**RRM domain-containing protein (OsJ_05839) in Oryza sativa [A3A4D8]**

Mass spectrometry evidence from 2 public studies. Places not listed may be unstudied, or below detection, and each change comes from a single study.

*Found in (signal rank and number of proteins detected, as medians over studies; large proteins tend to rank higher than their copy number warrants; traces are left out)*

• cultured cells	rank 1100 of 1900 (1 study)
• seed	rank 3600 of 6000 (1 study)
• leaf	rank 4300 of 7800 (1 study)